RPL27 Large ribosomal subunit protein eL27 in Oryctolagus cuniculus

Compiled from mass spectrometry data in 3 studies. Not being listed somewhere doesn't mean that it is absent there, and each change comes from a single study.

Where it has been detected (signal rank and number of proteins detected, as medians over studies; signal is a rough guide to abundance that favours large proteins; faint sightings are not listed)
* liver [#87 of 1100 (1 study)]
* liver (Oryctolagus cuniculus with Rabbit haemorrhagic disease virus) [#99 of 1200 (1 study)]
* heart left ventricle [#1600 of 4300 (1 study)]

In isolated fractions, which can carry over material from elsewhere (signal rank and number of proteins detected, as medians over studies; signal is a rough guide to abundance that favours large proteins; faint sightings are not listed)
* brain, extracellular vesicles [#420 of 1600 (1 study)]